Title: gatd1, Glutamine amidotransferase-like class 1 domain-containing protein 1 in Danio rerio

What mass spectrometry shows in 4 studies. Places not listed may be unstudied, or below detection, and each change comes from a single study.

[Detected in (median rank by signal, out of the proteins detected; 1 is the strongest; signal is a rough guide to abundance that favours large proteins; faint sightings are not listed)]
- PAC2 cells: #2900 of 6400 (1 study)
- larval trunk: #3600 of 6800 (1 study)
- embryo: #3500 of 5700 (2 studies, 2500 to 4600)